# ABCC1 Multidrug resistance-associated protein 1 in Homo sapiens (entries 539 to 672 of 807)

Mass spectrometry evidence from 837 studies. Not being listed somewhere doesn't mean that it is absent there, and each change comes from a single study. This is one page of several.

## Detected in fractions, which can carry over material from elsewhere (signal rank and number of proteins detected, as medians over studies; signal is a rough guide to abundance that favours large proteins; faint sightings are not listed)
  SH-SY5Y cells, mitochondria; no. 350 of 3000 (1 study)
  LAPC-4 cells, extracellular vesicles; no. 480 of 5600 (1 study)
  IMR-5 cells, plasma membrane; no. 430 of 4500 (1 study)
  HIPEC cells, extracellular vesicles (Homo sapiens with Human betaherpesvirus 5); no. 320 of 2300 (1 study)
  NB-EBC1 cells, plasma membrane; no. 470 of 5000 (1 study)
  retinal pigment epithelium, mitochondria-enriched fraction; no. 460 of 4100 (1 study)
  PC-3 cells, extracellular vesicles; no. 220 of 1000 (1 study)
  SK-N-AS cells, plasma membrane; no. 470 of 4400 (1 study)
  NLF cells, plasma membrane; no. 470 of 4300 (1 study)
  neuroblastoma xenograft, plasma membrane; no. 480 of 4300 (1 study)
  NBL-S cells, plasma membrane; no. 530 of 4800 (1 study)
  K562 cells, lysosomes; no. 470 of 3700 (1 study)
  NGP cells, plasma membrane; no. 570 of 5500 (1 study)
  SH-SY5Y cells, plasma membrane; no. 570 of 4600 (1 study)
  virions (Human betaherpesvirus 5 with Homo sapiens); no. 440 of 2800 (1 study)
  MRC-5 cells, membranes; no. 450 of 2800 (1 study)
  monocyte-derived macrophages, cell surface; no. 260 of 890 (1 study)
  ARPE-19 cells, early endosomes; no. 480 of 2600 (1 study)
  fibroblasts, organelles; no. 800 of 6700 (1 study)
  fibroblasts, organelles (Homo sapiens with Murine respirovirus); no. 810 of 6700 (1 study)
  HF-TERT fibroblasts, cell surface (Homo sapiens with human cytomegalovirus); no. 420 of 1700 (1 study)
  K562 cells, lysosomal insoluble fraction; no. 620 of 3600 (1 study)
  HEK293T cells, extracellular vesicles; no. 640 of 3400 (2 studies, 580 to 700)
  Jurkat cells, SMA-resistant membranes; no. 430 of 1500 (1 study)
  myoblasts, membranes; no. 630 of 3000 (1 study)
  myeloma plasma cells, cell surface; no. 530 of 2000 (1 study)
  COLO 205 cells, extracellular vesicles; no. 540 of 2100 (1 study)
  PC-3 cells, membranes; no. 800 of 4600 (1 study)
  glioblastoma cells, mitochondria-associated membranes; no. 1000 of 7500 (1 study)
  HEK293 cells, mitochondria; no. 950 of 5700 (2 studies, 710 to 1200)
  MOLM-14 cells, extracellular vesicles; no. 690 of 2800 (1 study)
  K562 cells, mitochondria; no. 740 of 3100 (1 study)
  iPSC-derived astrocytes, extracellular vesicles; no. 730 of 2700 (1 study)
  fibroblasts, nucleus; no. 1200 of 6600 (1 study)
  fibroblasts, nucleus (Homo sapiens with Murine respirovirus); no. 1200 of 6600 (1 study)
  foreskin fibroblasts, nucleus; no. 1000 of 4500 (1 study)
  pancreatic cancer cell lines, cell surface; no. 1000 of 3600 (1 study)
  engineered vascular tissue, ECM-enriched extract (guanidine); no. 1600 of 7800 (1 study)
  engineered vascular tissue, soluble extract; no. 1800 of 8100 (1 study)
  IMR-90 cells, soluble fraction; no. 2100 of 7100 (1 study)
  IMR-90 cells, insoluble fraction; no. 2200 of 7300 (1 study)

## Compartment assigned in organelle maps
  plasma membrane; U2OS cells, MRC-5 cells, fibroblasts, HFFF2 cells, HCC827 cells, NCI-H322 cells, U251 cells, HEK293 cells, SGBS preadipocytes

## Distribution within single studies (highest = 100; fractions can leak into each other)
  biliary tract cancer cell lines 100, central nervous system cancer cell lines 58, esophagus cancer cell lines 56, upper aerodigestive tract cancer cell lines 53, down to haematopoietic and lymphoid cancer cell lines 22
  HBMEC/ciB cells plasma membrane 100, hCMEC/D3 cells plasma membrane 93, HBMEC/ciB cells crude membranes 47, hCMEC/D3 cells crude membranes 42
  HCC1187 cells 100, HCC1569 cells 81, BT-549 cells 69, HCC1937 cells 60, down to MCF7 cells 46
  hepatic stellate cells 100, Kupffer cells 26, liver sinusoidal endothelial cells 13, hepatocytes 11
  foreskin fibroblasts 100, induced pluripotent stem cells 35, embryoid bodies 25
  RKO cells 100, HT-29 cells 65, induced pluripotent stem cells 52
  foreskin fibroblasts 100, embryoid bodies 60, embryonic stem cells 52
  TOM-1 cells cell surface 100, SEM cells cell surface 65, REH cells cell surface 64, EBV B lymphoblastoid cells cell surface 52, down to BEL-1 cells cell surface 16
  CCRF-HSB-2 cells 100, HPB-ALL cells 89, Jurkat cells 83, PF-382 cells 82, down to KOPN-8 cells 38
  SU.86.86 cells 100, KYSE-270 cells 68, TT cells 16, COR-L24 cells 15
  PNT2 cells membranes 100, SK-BR-3 cells membranes 40, Caco-2 cells membranes 31
  fractions of trophectoderm stem cells: extracellular vesicles 100, nanovesicles 7, whole 3
  CAL-33 cells 100, Jurkat cells 58, SK-N-AS cells 32, HEK293T cells 21
  RPE1 cells 100, HCT116 cells 83, HEK293T cells 41, U2OS cells 30
  HepG2 cells 100, HLF cells 53, PH5CH hepatocytes 51, SNU-182 cells 46, down to Huh7 cells 4
  Jurkat cells 100, A431 cells 75, NCI-H2030 cells 66, LPS141 cells 57, down to SK-MEL-2 cells 32
  PANC-1 cells 100, SW1990 cells 16, AsPC-1 cells 11, HPAC cells 10, down to MIA PaCa-2 cells 2
  A549 cells 100, LNCaP cells 38, GAMG cells 36, HepG2 cells 28, down to U2OS cells 6
  HepG2 cells 100, HLF cells 53, PH5CH cells 50, PH5CM-LTb1 cells 47, down to Huh7 cells 4
  SK-OV-3 cells 100, KURAMOCHI cells 72, NIH:OVCAR-3 cells 48, OVSAHO cells 46, down to IGROV1 cells 29
  fractions of neural stem cells: nucleus 100, whole 42, cytosol 27
  fractions of HEK293T cells: REEP5-positive ER membrane vesicles 100, microsomes 38, whole 20
  fractions of MDA-MB-231 cells: large extracellular vesicles 100, motile vesicles 76, blebbisomes 58, small extracellular vesicles 31

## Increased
  human 1BR3-hTERT immortalized fibroblasts | 6 Gy irradiation (48 h) vs untreated, in PBRM1 knockout cells | 1.5x (n=2)
  human A673 Ewing sarcoma cells | 3D culture vs 2D adherent culture, control shGFP cells | 1.3x (n=3)
  human ASC/TERT1 adipose-derived mesenchymal stem cells carrying an empty vector | osteogenic induction for 14 days vs growth medium (day 0), mock control cells | 1.6x (n=3)
  primary human brain astrocytes cultured from healthy cortical tissue | HIV-1 and SARS-CoV-2 co-infection vs mock | 1.4x (n=3)
  primary B cells isolated from human peripheral blood and cultured | EBV infection (14 days) vs uninfected | 1.3x (n=3)
  primary B cells isolated from human peripheral blood and cultured | EBV infection (28 days) vs uninfected | 1.5x (n=3)
  human Calu-3 lung adenocarcinoma cells | alpha variant SARS-CoV-2 (7 days) vs not infected | 1.3x (n=3)
  brain microvessels isolated from post-mortem human cortex | development group (neonates and infants) vs children and adults | 3.9x (n=10)
  human CHLA-10 Ewing sarcoma cells with doxycycline-inducible EWSR1-FLI1 shRNA | doxycycline-induced EWSR1-FLI1 knockdown vs untreated | 1.5x (n=3)
  primary human coronary artery endothelial cells cultured for 7 days | 1% O2 vs 20% O2 for 7 days | 1.6x (n=5)
  cultured human cells | FBL knockdown vs scrambled control, 96 h | 1.3x (n=3)
  cultured human cells | STM METTL3 inhibitor vs DMSO | 1.5x (n=4)
  extracellular matrix purified from cultured human dermal fibroblasts with inducible shRNA, treated with sorbitol | doxycycline-induced anti-PRSS35 shRNA vs anti-PRSS35 shRNA without doxycycline (DMSO) | 1.5x (n=3)
  human neocortex-derived neuroepithelial stem cell cultures | 60 days of differentiation vs undifferentiated stem cells | 2x (n=3)
  human neocortex-derived neuroepithelial stem cell cultures | 120 days of differentiation vs undifferentiated stem cells | 3.9x (n=2)
  normal human epidermal keratinocytes cultured from neonatal foreskin | Q-VD-OPh vs DMSO vehicle | 2.8x (n=3)
  human HCC827 lung adenocarcinoma cells | gefitinib-resistant HCC827/GR vs parental HCC827 | 1.6x (n=3)
  human HEK293 cells | MRPS27 knockout vs wild type | 2.1x (n=4)
  human HEK293T cells | MG132 vs DMSO in cysteine-free medium | 3.3x (n=4)
  differentiated human HepaRG hepatocyte-like cells | high-dose deoxynivalenol vs DMSO vehicle | 1.5x (n=4)
  hepatic progenitor cells (day 9 of differentiation) derived from human embryonic stem cells | HNF4A DNA-binding domain deletion vs wild type, at day 9 | 2.2x (n=4)
  human HL-60 clone 15 cells | sodium butyrate (0.5 mM, 5 days) vs undifferentiated | 1.8x (n=4)
  human HL-60 clone 15 cells | sodium butyrate plus IL-5 (5 days) vs undifferentiated | 2x (n=4)
  proliferative early-passage human IMR90 lung fibroblasts | Inflachromene (5 days) vs untreated | 2.1x (n=3)
  proliferative early-passage human IMR90 lung fibroblasts | serum starvation (0.01% FBS, 1 day) vs complete medium | 1.8x (n=3)
  day-12 induced neurons derived from human H9 embryonic stem cells | Torin vs untreated, in quintuple ER-phagy receptor knockout | 1.5x (n=3)
  laser-microdissected inner epidermis (excluding stratum corneum) of human skin biopsies | lesional vs non-lesional skin of psoriasis patients | 1.8x (n=8)
  small extracellular vesicles from the supernatant of human iPSC-derived astrocytes | TNFα and IL-1β stimulation (14 days) vs unstimulated | 2.4x (n=5)
  human induced pluripotent stem cells differentiated into keratinocytes in culture | passage 0 vs day 17 of differentiation | 1.7x (n=5)
  human NGN3-inducible iPSC-derived neurons (NGN3m line) differentiated in culture | day 5 vs day 3 of doxycycline-induced NGN3 differentiation | 1.9x (n=3)
  human LNCaP prostate cancer cells vs human RWPE-1 benign prostate epithelial cells | LNCaP prostate cancer cells vs benign RWPE-1 cells, both in MEM | 4.2x (n=3)
  human LNCaP cells grown in charcoal-stripped serum medium | 10 nM R1881 vs ethanol vehicle | 2.8x (n=3)
  primary non-small cell lung tumours from patients | squamous cell carcinoma vs adenocarcinoma | 4x (n=24)
  monocyte-derived myeloid cells from healthy human blood donors vs monocytes from healthy human blood donors | M1 macrophages vs monocytes | 3.6x (n=3)
  human MCF-7 breast cancer cells | Melbourne Medium vs conventional DMEM, both in 2D culture | 2.3x (n=4)
  human MDA-MB-231 breast cancer cells | palbociclib (7 days) vs DMSO, in serum-containing medium | 1.5x (n=2)
  human MDA-MB-231 breast cancer cells | palbociclib (7 days) vs DMSO, serum-free medium for the last 24 h | 1.4x (n=3)
  human MDA-MB-231 triple-negative breast cancer cells | radioresistant vs parental (radiosensitive) | 1.7x (n=3)
  human MHH-ES-1 Ewing sarcoma cells with doxycycline-inducible EWSR1-FLI1 shRNA | doxycycline-induced EWSR1-FLI1 knockdown vs untreated | 1.8x (n=3)
  in vitro polarized macrophages derived from blood monocytes of healthy donors | M1 polarization (LPS + IFN-gamma) vs M2 polarization (IL-4 + IL-13) | 1.6x (n=3)
  monocyte-derived myeloid cells from healthy human blood donors | CAF-induced MDSC vs immature dendritic cells | 1.9x (n=3)
  human PANC-1 pancreatic cancer cells | RMC-7977 (168 h) vs DMSO | 1.6x (n=3)
  pancreatic cells differentiated in vitro from human embryonic stem cell line HUES8 | day 59 duct-like organoids vs day 13 pancreatic progenitors | 1.4x (n=3)
  human SH-SY5Y neuroblastoma cells | differentiation for 10 days vs undifferentiated, wild type | 2.6x (n=3)
  patient-derived SU-DIPGXIII diffuse midline glioma cells | FB23-2 (8 µM, 24 h) vs DMSO | 1.8x (n=3)
  PMA-differentiated human THP-1 macrophages | MVA infection (12 h) vs mock-infected (12 h) | 1.4x (n=2)
  PMA-differentiated human THP-1 macrophages | MVA infection with cytosine arabinoside (12 h) vs mock-infected (12 h) | 1.3x (n=2)
  PMA-differentiated human THP-1 macrophages vs human THP-1 cells | PMA-differentiated M0 macrophages vs undifferentiated THP-1 monocytes | 2.7x (n=3)
  extracellular vesicles from human U266 multiple myeloma cells vs extracellular vesicles from human MM.1s multiple myeloma cells | U266 EVs vs MM.1s EVs | 5.9x (n=3)
  human UM-Chor1 chordoma cells expressing Cas9 | TBXT-inhibiting DARPin D4 vs control DARPin E3_5, both with non-targeting sgRNA | 1.6x (n=3)
  human UM-Chor1 chordoma cells expressing Cas9 | TBXT-inhibiting DARPin D4 vs control DARPin E3_5, both with IGFBP3 knockout | 1.7x (n=3)

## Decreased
  chromatin fraction of human BLaER1 cells | 24 h after induction vs uninduced, both DMSO vehicle | 1.9x (n=3)
  human BT-549 breast cancer cells vs human MCF-10A breast epithelial cells | BT-549 triple-negative breast cancer cells vs non-tumorigenic MCF-10A cells | 1.6x (n=9)
  human cerebral organoids derived from stem cells | day 70 vs day 0 of differentiation | 1.5x (n=4)
  human cerebral organoids derived from stem cells | day 120 vs day 0 of differentiation | 1.9x (n=4)
  adipocytes differentiated in culture from stromal vascular fraction cells of human subcutaneous adipose tissue | rosiglitazone vs solvent control | 1.7x (n=7)
  embryoid bodies differentiated from human hi12 iPSCs vs human hi12 induced pluripotent stem cells | embryoid bodies vs iPSCs | 1.4x (n=3)
  human HCT116 colorectal cancer cells | BRG1 knockout after 8 months vs early time point | 1.3x (n=2)
  human HEK293 cells | COX6B1 knockout vs wild type | 1.8x (n=3)
  human HFF-1 foreskin fibroblasts | HCMV infection (72 h) vs mock, in wild-type cells | 1.6x (n=4)
  human HFF-1 foreskin fibroblasts | HCMV infection (72 h) vs mock, in ZAP knockout cells | 1.7x (n=4)
  human induced pluripotent stem cells 201B7 vs human dermal fibroblasts HDF1388 in culture | iPSC 201B7 vs parental dermal fibroblasts | 1.7x (n=3)
  human KOLF2.1J iPSCs differentiated into neurons in culture | day 10 of neuronal differentiation vs undifferentiated iPSCs | 2x (n=5)
  human KOLF2.1J iPSCs differentiated into neurons in culture | day 14 of neuronal differentiation vs undifferentiated iPSCs | 1.6x (n=5)
  human NGN3-inducible iPSC-derived neurons (NGN3m line) differentiated in culture | day 3 vs day 0 of doxycycline-induced NGN3 differentiation | 2.1x (n=3)
  human Ff-I01 iPSCs differentiated into hepatocyte-like cells in 2D culture | day 13 of differentiation vs day 0 iPSCs | 1.4x (n=3)
  human Ff-I01 iPSCs differentiated into hepatocyte-like cells in 2D culture | day 17 of differentiation vs day 0 iPSCs | 1.9x (n=2)
  human Ff-I01 iPSCs differentiated into hepatocyte-like cells in 2D culture | day 21 of differentiation vs day 0 iPSCs | 1.9x (n=3)
  human jejunal enteroids derived from adult stem cells | apical-out suspension culture vs Matrigel culture, both in differentiation medium for 6 days | 3.5x (n=4)